# Proteome of human IMR90 lung fibroblasts after one day of serum starvation (rows 1–352 of 2114)

Proliferating early-passage IMR90 human lung fibroblasts were moved for one day into medium containing only 0.01% fetal bovine serum and compared with cells in complete medium. Serum supplies growth factors and lipids, including cholesterol. Withdrawing it halts proliferation and forces cells to synthesise lipids themselves.

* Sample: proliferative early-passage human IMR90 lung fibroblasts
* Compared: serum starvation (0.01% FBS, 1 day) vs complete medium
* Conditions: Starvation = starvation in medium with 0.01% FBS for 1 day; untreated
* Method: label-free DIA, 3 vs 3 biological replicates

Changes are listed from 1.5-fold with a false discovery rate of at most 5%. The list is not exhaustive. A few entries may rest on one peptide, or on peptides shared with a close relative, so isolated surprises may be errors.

Of 8710 proteins tested, 902 were higher and 1212 lower in “Starvation” than in “untreated”.

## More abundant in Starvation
gene_name,protein,fold_change,same_direction_in
HMGCR,3-hydroxy-3-methylglutaryl-coenzyme A reductase,13-fold,3/3
ACSS2,"Acetyl-coenzyme A synthetase, cytoplasmic",9.5-fold,3/3
SCD,Stearoyl-CoA desaturase,9.3-fold,3/3
SQLE,Squalene monooxygenase,8.4-fold,3/3
SLC6A9,Sodium- and chloride-dependent glycine transporter 1,7.9-fold,3/3
HMGCS1,"Hydroxymethylglutaryl-CoA synthase, cytoplasmic",7.6-fold,3/3
TMEM119,Transmembrane protein 119,7.1-fold,3/3
PSAT1,Phosphoserine aminotransferase,6.5-fold,3/3
DHCR7,7-dehydrocholesterol reductase,6.1-fold,3/3
FDFT1,Squalene synthase,6.1-fold,3/3
PRMT2,Protein arginine N-methyltransferase 2,6.1-fold,3/3
MVD,Diphosphomevalonate decarboxylase,6-fold,3/3
TUBB2B,Tubulin beta-2B chain,6-fold,3/3
PCK2,"Phosphoenolpyruvate carboxykinase [GTP], mitochondrial",5.9-fold,3/3
SULF1,Extracellular sulfatase Sulf-1,5.8-fold,3/3
CTH,Cystathionine gamma-lyase,5.6-fold,3/3
ERG28,Ergosterol biosynthetic protein 28 homolog,5.4-fold,3/3
ASNS,Asparagine synthetase [glutamine-hydrolyzing],5.4-fold,3/3
ITGA11,Integrin alpha-11,5.2-fold,3/3
QPRT,Nicotinate-nucleotide pyrophosphorylase [carboxylating],5.2-fold,3/3
CBS,Cystathionine beta-synthase,5.2-fold,3/3
FDPS,Farnesyl pyrophosphate synthase,5.2-fold,3/3
OPLAH,5-oxoprolinase,5.2-fold,3/3
UNC5B,Netrin receptor UNC5B,5.1-fold,3/3
TNFRSF19,Tumor necrosis factor receptor superfamily member 19,4.9-fold,3/3
MVK,Mevalonate kinase,4.9-fold,3/3
C1S,Complement C1s subcomponent,4.8-fold,3/3
ACAT2,"Acetyl-CoA acetyltransferase, cytosolic",4.8-fold,3/3
MFAP4,Microfibril-associated glycoprotein 4,4.8-fold,3/3
IDI1,Isopentenyl-diphosphate Delta-isomerase 1,4.7-fold,3/3
ALDH1L2,Mitochondrial 10-formyltetrahydrofolate dehydrogenase,4.5-fold,3/3
PLAT,Tissue-type plasminogen activator,4.5-fold,3/3
USP53,Ubiquitin carboxyl-terminal hydrolase 53,4.4-fold,3/3
MSMO1,Methylsterol monooxygenase 1,4.4-fold,3/3
PSPH,Phosphoserine phosphatase,4.3-fold,3/3
VWA5A,von Willebrand factor A domain-containing protein 5A,4.3-fold,3/3
SVEP1,"Sushi, von Willebrand factor type A, EGF and pentraxin domain-containing protein 1",4.3-fold,3/3
HNMT,Histamine N-methyltransferase,4.3-fold,3/3
CLCN6,H(+)/Cl(-) exchange transporter 6,4.2-fold,3/3
AKR1B10,Aldo-keto reductase family 1 member B10,4.2-fold,3/3
CACHD1,VWFA and cache domain-containing protein 1,4.2-fold,3/3
NIBAN1,Protein Niban 1,4.2-fold,3/3
SPON2,Spondin-2,4.1-fold,3/3
PAPPA,Pappalysin-1,4.1-fold,3/3
ABHD2,Monoacylglycerol lipase ABHD2,4.1-fold,3/3
LSS,Lanosterol synthase,4-fold,3/3
LRIG1,Leucine-rich repeats and immunoglobulin-like domains protein 1,4-fold,3/3
PIK3IP1,Phosphoinositide-3-kinase-interacting protein 1,3.9-fold,3/3
TRPA1,Transient receptor potential cation channel subfamily A member 1,3.9-fold,3/3
SLC1A4,Neutral amino acid transporter A,3.8-fold,3/3
WARS1,"Tryptophan--tRNA ligase, cytoplasmic",3.8-fold,3/3
PCYT2,Ethanolamine-phosphate cytidylyltransferase,3.8-fold,3/3
CAMK1D,Calcium/calmodulin-dependent protein kinase type 1D,3.7-fold,3/3
TMEM97,Sigma intracellular receptor 2,3.7-fold,3/3
GSTM5,Glutathione S-transferase Mu 5,3.7-fold,3/3
PRXL2A,Peroxiredoxin-like 2A,3.6-fold,3/3
CLU,Clusterin,3.6-fold,3/3
VLDLR,Very low-density lipoprotein receptor,3.6-fold,3/3
LDLR,Low-density lipoprotein receptor,3.6-fold,3/3
ALDOC,Fructose-bisphosphate aldolase C,3.6-fold,3/3
SESN2,Sestrin-2,3.5-fold,3/3
TMEM231,Transmembrane protein 231,3.5-fold,3/3
SLC2A6,"Solute carrier family 2, facilitated glucose transporter member 6",3.4-fold,3/3
SLC7A11,Cystine/glutamate transporter,3.4-fold,3/3
PDE5A,"cGMP-specific 3',5'-cyclic phosphodiesterase",3.4-fold,3/3
G6PD,Glucose-6-phosphate 1-dehydrogenase,3.4-fold,3/3
PRSS12,Neurotrypsin,3.4-fold,3/3
ATP2B3,Plasma membrane calcium-transporting ATPase 3,3.3-fold,3/3
PTX3,Pentraxin-related protein PTX3,3.3-fold,3/3
ALDH6A1,"Methylmalonate-semialdehyde/malonate-semialdehyde dehydrogenase [acylating], mitochondrial",3.3-fold,3/3
ELOVL6,Very long chain fatty acid elongase 6,3.3-fold,3/3
DES,Desmin,3.2-fold,3/3
MFSD6,Major facilitator superfamily domain-containing protein 6,3.2-fold,2/2
PHGDH,D-3-phosphoglycerate dehydrogenase,3.2-fold,3/3
LPIN1,Phosphatidate phosphatase LPIN1,3.2-fold,3/3
NNMT,Nicotinamide N-methyltransferase,3.1-fold,3/3
NTN4,Netrin-4,3.1-fold,3/3
IGFBP5,Insulin-like growth factor-binding protein 5,3.1-fold,3/3
CES2,Cocaine esterase,3.1-fold,3/3
MMAB,Corrinoid adenosyltransferase MMAB,3-fold,3/3
AKR1C2,Aldo-keto reductase family 1 member C2,3-fold,3/3
FADS2,Acyl-CoA 6-desaturase,3-fold,3/3
FRY,Protein furry homolog,3-fold,3/3
LPAR1,Lysophosphatidic acid receptor 1,3-fold,3/3
ARRB1,Beta-arrestin-1,3-fold,3/3
SC5D,Lathosterol oxidase,3-fold,3/3
PRUNE2,Protein prune homolog 2,3-fold,3/3
ACOT1,Acyl-coenzyme A thioesterase 1,3-fold,3/3
GRK5,G protein-coupled receptor kinase 5,3-fold,3/3
BTN3A3,Butyrophilin subfamily 3 member A3,2.9-fold,3/3
FASN,Fatty acid synthase,2.9-fold,3/3
FTL,Ferritin light chain,2.9-fold,3/3
PALM,Paralemmin-1,2.9-fold,3/3
MCC,Colorectal mutant cancer protein,2.9-fold,3/3
GPT2,Alanine aminotransferase 2,2.9-fold,3/3
IDH1,Isocitrate dehydrogenase [NADP] cytoplasmic,2.9-fold,3/3
RAB4B,Ras-related protein Rab-4B,2.9-fold,3/3
PLXDC2,Plexin domain-containing protein 2,2.9-fold,3/3
PIR,Pirin,2.9-fold,3/3
PGD,"6-phosphogluconate dehydrogenase, decarboxylating",2.9-fold,3/3
NTM,Neurotrimin,2.8-fold,3/3
COL8A1,Collagen alpha-1(VIII) chain,2.8-fold,3/3
GGT7,Glutathione hydrolase 7,2.8-fold,3/3
ALDH2,"Aldehyde dehydrogenase, mitochondrial",2.8-fold,3/3
EBP,"3-beta-hydroxysteroid-Delta(8),Delta(7)-isomerase",2.8-fold,3/3
DPP4,Dipeptidyl peptidase 4,2.8-fold,3/3
ACSL3,Fatty acid CoA ligase Acsl3,2.8-fold,3/3
NMI,N-myc-interactor,2.8-fold,3/3

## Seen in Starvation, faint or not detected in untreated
gene,protein_name,replicates_detected
PPL,Periplakin,3/3
SRPX2,Sushi repeat-containing protein SRPX2,3/3
MYH14,Myosin-14,3/3
GDF15,Growth/differentiation factor 15,3/3
LURAP1L,Leucine rich adaptor protein 1-like,3/3
RGCC,Regulator of cell cycle RGCC,3/3
MINDY1,Ubiquitin carboxyl-terminal hydrolase MINDY-1,3/3
CYP1B1,Cytochrome P450 1B1,3/3
PCSK9,Proprotein convertase subtilisin/kexin type 9,3/3
TRIB3,Tribbles homolog 3,3/3
TMEM17,Transmembrane protein 17,3/3
HSD3B7,3 beta-hydroxysteroid dehydrogenase type 7,3/3
TXNIP,Thioredoxin-interacting protein,3/3
COL15A1,Collagen alpha-1(XV) chain,3/3
IFIT2,Interferon-induced protein with tetratricopeptide repeats 2,3/3
PTER,N-acetyltaurine hydrolase,3/3
KCNJ2,Inward rectifier potassium channel 2,3/3
INSIG1,Insulin-induced gene 1 protein,3/3
TRANK1,TPR and ankyrin repeat-containing protein 1,3/3
TMEM53,Transmembrane protein 53,3/3
HSD17B14,L-fucose dehydrogenase,3/3
RFTN2,Raftlin-2,3/3
CDKN2B,Cyclin-dependent kinase 4 inhibitor B,3/3
ANGPT1,Angiopoietin-1,3/3
SPTBN2,"Spectrin beta chain, non-erythrocytic 2",3/3
AKR1C3,Aldo-keto reductase family 1 member C3,3/3
ACVRL1,Activin receptor type-1-like,3/3
ABAT,"4-aminobutyrate aminotransferase, mitochondrial",3/3

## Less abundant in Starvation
gene_name,description,fold_change,same_direction_in
PLK1,Serine/threonine-protein kinase PLK1,15-fold,3/3
SKA3,Spindle and kinetochore-associated protein 3,14-fold,2/2
KIF4A,Chromosome-associated kinesin KIF4A,13-fold,3/3
PLIN2,Perilipin-2,11-fold,3/3
PBK,Lymphokine-activated killer T-cell-originated protein kinase,11-fold,3/3
GINS3,DNA replication complex GINS protein PSF3,11-fold,3/3
DLGAP5,Disks large-associated protein 5,11-fold,3/3
ANLN,Anillin,10-fold,3/3
KIF20A,Kinesin-like protein KIF20A,10-fold,3/3
AURKB,Aurora kinase B,10-fold,3/3
TYMS,Thymidylate synthase,9.8-fold,3/3
CENPM,Centromere protein M,9.6-fold,2/2
KIF22,Kinesin-like protein KIF22,9.5-fold,3/3
TK1,"Thymidine kinase, cytosolic",9.4-fold,3/3
NUSAP1,Nucleolar and spindle-associated protein 1,9.2-fold,3/3
CIT,Citron Rho-interacting kinase,9.1-fold,2/2
KIF2C,Kinesin-like protein KIF2C,8.9-fold,3/3
KIF11,Kinesin-like protein KIF11,8.9-fold,3/3
WDR76,WD repeat-containing protein 76,8.7-fold,3/3
CDK1,Cyclin-dependent kinase 1,8.7-fold,3/3
GINS1,DNA replication complex GINS protein PSF1,8.7-fold,3/3
KIF23,Kinesin-like protein KIF23,8.6-fold,3/3
DHFR,Dihydrofolate reductase,8.5-fold,3/3
SPAG5,Sperm-associated antigen 5,8.5-fold,2/2
RRM2,Ribonucleoside-diphosphate reductase subunit M2,8.5-fold,3/3
NCAPG2,Condensin-2 complex subunit G2,8.4-fold,3/3
CDC20,Cell division cycle protein 20 homolog,8.3-fold,2/2
UBE2T,Ubiquitin-conjugating enzyme E2 T,8.3-fold,3/3
TACC3,Transforming acidic coiled-coil-containing protein 3,8.3-fold,2/2
NCAPD3,Condensin-2 complex subunit D3,8.3-fold,3/3
MKI67,Proliferation marker protein Ki-67,8.2-fold,3/3
TOP2A,DNA topoisomerase 2-alpha,8.1-fold,3/3
PRRX2,Paired mesoderm homeobox protein 2,8.1-fold,2/2
KIFC1,Kinesin-like protein KIFC1,8-fold,3/3
SDC1,Syndecan-1,8-fold,3/3
FANCI,Fanconi anemia group I protein,7.9-fold,3/3
INCENP,Inner centromere protein,7.9-fold,2/2
WDHD1,WD repeat and HMG-box DNA-binding protein 1,7.8-fold,3/3
GINS4,DNA replication complex GINS protein SLD5,7.8-fold,3/3
NUF2,Kinetochore protein Nuf2,7.8-fold,3/3
CHAF1A,Chromatin assembly factor 1 subunit A,7.5-fold,3/3
SPC24,Kinetochore protein Spc24,7.5-fold,3/3
CKAP2,Cytoskeleton-associated protein 2,7.5-fold,3/3
TPX2,Targeting protein for Xklp2,7.5-fold,3/3
HELLS,Lymphoid-specific helicase,7.5-fold,3/3
HGFAC,Hepatocyte growth factor activator serine protease,7.3-fold,3/3
RACGAP1,Rac GTPase-activating protein 1,7.1-fold,3/3
CCNB1,G2/mitotic-specific cyclin-B1,6.9-fold,3/3
BUB1B,Mitotic checkpoint serine/threonine-protein kinase BUB1 beta,6.9-fold,3/3
UHRF1,E3 ubiquitin-protein ligase UHRF1,6.8-fold,3/3
CKS1B,Cyclin-dependent kinases regulatory subunit 1,6.8-fold,3/3
ECT2,Protein ECT2,6.7-fold,3/3
HIPK1,Homeodomain-interacting protein kinase 1,6.7-fold,3/3
LIG1,DNA ligase 1,6.6-fold,3/3
SELENOM,Selenoprotein M,6.6-fold,3/3
CHAF1B,Chromatin assembly factor 1 subunit B,6.6-fold,3/3
EFNB2,Ephrin-B2,6.6-fold,3/3
PRIM2,DNA primase large subunit,6.4-fold,3/3
SPDL1,Protein Spindly,6.4-fold,3/3
NDC80,Kinetochore protein NDC80 homolog,6.4-fold,3/3
AURKA,Aurora kinase A,6.1-fold,3/3
COL2A1,Collagen alpha-1(II) chain,6.1-fold,3/3
DIAPH3,Protein diaphanous homolog 3,6.1-fold,3/3
MASTL,Serine/threonine-protein kinase greatwall,6.1-fold,3/3
UBE2S,Ubiquitin-conjugating enzyme E2 S,5.9-fold,3/3
PSRC1,Proline/serine-rich coiled-coil protein 1,5.9-fold,3/3
CHTF18,Chromosome transmission fidelity protein 18 homolog,5.8-fold,3/3
CHEK1,Serine/threonine-protein kinase Chk1,5.7-fold,3/3
WDR62,WD repeat-containing protein 62,5.6-fold,3/3
RAD51C,DNA repair protein RAD51 homolog 3,5.6-fold,2/2
SHCBP1,SHC SH2 domain-binding protein 1,5.6-fold,3/3
SPC25,Kinetochore protein Spc25,5.6-fold,3/3
CEP55,Centrosomal protein of 55 kDa,5.5-fold,3/3
CCNB2,G2/mitotic-specific cyclin-B2,5.5-fold,2/2
PRIM1,DNA primase small subunit,5.5-fold,3/3
TMBIM6,Bax inhibitor 1,5.4-fold,3/3
CIP2A,Protein CIP2A,5.4-fold,3/3
POLE,DNA polymerase epsilon catalytic subunit A,5.3-fold,2/2
ATAD2,ATPase family AAA domain-containing protein 2,5.2-fold,3/3
SPHK1,Sphingosine kinase 1,5.2-fold,3/3
CKS2,Cyclin-dependent kinases regulatory subunit 2,5.1-fold,3/3
MYPN,Myopalladin,5-fold,3/3
OXTR,Oxytocin receptor,5-fold,3/3
POLA2,DNA polymerase alpha subunit B,5-fold,3/3
CCBE1,Collagen and calcium-binding EGF domain-containing protein 1,4.9-fold,3/3
SKP2,S-phase kinase-associated protein 2,4.9-fold,3/3
MAD2L1,Mitotic spindle assembly checkpoint protein MAD2A,4.8-fold,3/3
CENPH,Centromere protein H,4.8-fold,3/3
CDK2,Cyclin-dependent kinase 2,4.8-fold,3/3
MUS81,Structure-specific endonuclease subunit MUS81,4.5-fold,3/3
POLA1,DNA polymerase alpha catalytic subunit,4.5-fold,3/3
DNMT1,DNA (cytosine-5)-methyltransferase 1,4.5-fold,3/3
MCM7,DNA replication licensing factor MCM7,4.4-fold,3/3
ZMYND19,Zinc finger MYND domain-containing protein 19,4.4-fold,3/3
KIF15,Kinesin-like protein KIF15,4.4-fold,3/3
HAS2,Hyaluronan synthase 2,4.3-fold,3/3
CA12,Carbonic anhydrase 12,4.3-fold,3/3
IQGAP3,Ras GTPase-activating-like protein IQGAP3,4.3-fold,3/3
MCM4,DNA replication licensing factor MCM4,4.2-fold,3/3
NSD2,Histone-lysine N-methyltransferase NSD2,4.2-fold,3/3
MCM5,DNA replication licensing factor MCM5,4.2-fold,3/3
MCM6,DNA replication licensing factor MCM6,4.2-fold,3/3
HIRIP3,HIRA-interacting protein 3,4.2-fold,3/3
SELENOT,Thioredoxin reductase-like selenoprotein T,4.2-fold,3/3
MCM2,DNA replication licensing factor MCM2,4.1-fold,3/3
PTMA,Prothymosin alpha,4.1-fold,3/3
VWA1,von Willebrand factor A domain-containing protein 1,4.1-fold,2/2
KIF14,Kinesin-like protein KIF14,4-fold,3/3

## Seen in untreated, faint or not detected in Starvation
symbol,protein,replicates_detected
CENPQ,Centromere protein Q,3/3
CDCA7,Cell division cycle-associated protein 7,3/3
TIPIN,TIMELESS-interacting protein,3/3
PRR11,Proline-rich protein 11,3/3
ORC6,Origin recognition complex subunit 6,3/3
MMS22L,Protein MMS22-like,3/3
FANCD2,Fanconi anemia group D2 protein,3/3
POLE4,DNA polymerase epsilon subunit 4,3/3
TEAD4,Transcriptional enhancer factor TEF-3,3/3
CDC45,Cell division control protein 45 homolog,3/3
RAD18,E3 ubiquitin-protein ligase RAD18,3/3
PSMC3IP,Homologous-pairing protein 2 homolog,3/3
RBL1,Retinoblastoma-like protein 1,3/3
FOXM1,Forkhead box protein M1,3/3
ASPM,Abnormal spindle-like microcephaly-associated protein,3/3
TTK,Dual specificity protein kinase TTK,3/3
ZNF581,Zinc finger protein 581,3/3
FAM83D,Protein FAM83D,3/3
FOXO3B,Forkhead box protein O3B,3/3
MRPL12,Large ribosomal subunit protein bL12m,3/3
HJURP,Holliday junction recognition protein,3/3
CENPU,Centromere protein U,3/3
CYBA,Cytochrome b-245 light chain,3/3
KNL1,Outer kinetochore KNL1 complex subunit KNL1,3/3
GPR161,G-protein coupled receptor 161,3/3
BRIP1,Fanconi anemia group J protein,3/3
MYBL1,Myb-related protein A,3/3
SELENOH,Selenoprotein H,3/3
PGR,Progesterone receptor,3/3
CENPE,Centromere-associated protein E,3/3
ID1,DNA-binding protein inhibitor ID-1,3/3
FBXO5,F-box only protein 5,3/3
AOC1,Diamine oxidase [copper-containing],3/3
MELK,Maternal embryonic leucine zipper kinase,3/3
HMMR,Hyaluronan mediated motility receptor,3/3
CLSPN,Claspin,3/3
SKA2,Spindle and kinetochore-associated protein 2,3/3
FAM111B,Serine protease FAM111B,3/3
CXCL12,Stromal cell-derived factor 1,3/3
CDCA3,Cell division cycle-associated protein 3,3/3
BRCA2,Breast cancer type 2 susceptibility protein,3/3
CENPN,Centromere protein N,3/3
IER5L,Immediate early response gene 5-like protein,3/3
METTL2A,tRNA N(3)-cytidine methyltransferase METTL2A,3/3
BOLA1,BolA-like protein 1,3/3
POLE2,DNA polymerase epsilon subunit 2,3/3
CDCA2,Cell division cycle-associated protein 2,3/3
MED28,Mediator of RNA polymerase II transcription subunit 28,3/3
OSR1,Protein odd-skipped-related 1,3/3
CDCA7L,Cell division cycle-associated 7-like protein,3/3
CDKN3,Cyclin-dependent kinase inhibitor 3,3/3
CDC25B,M-phase inducer phosphatase 2,3/3
EME1,Structure-specific endonuclease subunit EME1,3/3
CDT1,DNA replication factor Cdt1,3/3
TTLL5,Tubulin polyglutamylase TTLL5,3/3
DNA2,DNA replication ATP-dependent helicase/nuclease DNA2,3/3
SUV39H1,Histone-lysine N-methyltransferase SUV39H1,3/3
CCDC14,Coiled-coil domain-containing protein 14,3/3
CDC6,Cell division control protein 6 homolog,3/3
NEIL3,Endonuclease 8-like 3,3/3
USP1,Ubiquitin carboxyl-terminal hydrolase 1,3/3
MBP,Myelin basic protein,3/3
SPA17,Sperm surface protein Sp17,3/3
POC1A,POC1 centriolar protein homolog A,3/3
FANCG,Fanconi anemia group G protein,3/3
REV1,DNA repair protein REV1,3/3
EXO1,Exonuclease 1,3/3
RMI1,RecQ-mediated genome instability protein 1,3/3
TUG1,Taurine up-regulated 1 protein,3/3
AGTR1,Type-1 angiotensin II receptor,3/3
XRCC3,DNA repair protein XRCC3,3/3
RAD54L,DNA repair and recombination protein RAD54-like,3/3
CCDC61,Centrosomal protein CCDC61,3/3
TRABD2A,Metalloprotease TIKI1,3/3
STIL,SCL-interrupting locus protein,3/3
RAPGEF6,Rap guanine nucleotide exchange factor 6,3/3
ESPL1,Separin,3/3
BCOR,BCL-6 corepressor,3/3
RGS4,Regulator of G-protein signaling 4,3/3
SLC4A8,Electroneutral sodium bicarbonate exchanger 1,3/3
PIMREG,Protein PIMREG,3/3
KIAA0586,Protein TALPID3,3/3
KIF18A,Kinesin-like protein KIF18A,3/3
CKAP2L,Cytoskeleton-associated protein 2-like,3/3
AZIN1,Antizyme inhibitor 1,3/3
NAV2,Neuron navigator 2,3/3
C8orf88,Uncharacterized protein C8orf88,3/3
RAD51AP1,RAD51-associated protein 1,3/3
OGG1,N-glycosylase/DNA lyase,3/3
SLC25A33,Solute carrier family 25 member 33,3/3
ARHGAP11A,Rho GTPase-activating protein 11A,3/3
ACAN,Aggrecan core protein,3/3
TRNP1,TMF-regulated nuclear protein 1,3/3
CDC7,Cell division cycle 7-related protein kinase,3/3
HROB,Homologous recombination OB-fold protein,3/3
TROAP,Tastin,3/3
FANCE,Fanconi anemia group E protein,3/3
SGO2,Shugoshin 2,3/3
ESCO2,N-acetyltransferase ESCO2,3/3
STEAP1,STEAP1 protein,3/3
BIRC5,Baculoviral IAP repeat-containing protein 5,3/3
SAMD11,Sterile alpha motif domain-containing protein 11,3/3
CDCA5,Sororin,3/3
AEN,Apoptosis-enhancing nuclease,3/3
GRPR,Gastrin-releasing peptide receptor,3/3
SAPCD2,Suppressor APC domain-containing protein 2,3/3
LRR1,Leucine-rich repeat protein 1,3/3
MIS18BP1,Mis18-binding protein 1,3/3

Enzymes of cholesterol and fatty acid synthesis dominate the increases, including HMGCR, HMGCS1, SQLE, SCD, ACSS2, MVD and FDFT1. This fits sterol-regulated (SREBP) activation once serum lipids are withdrawn. Amino acid stress targets such as ASNS, PSAT1, CTH and TRIB3 also rise, while mitotic and replication proteins such as PLK1, AURKB, CDK1 and TK1 decrease.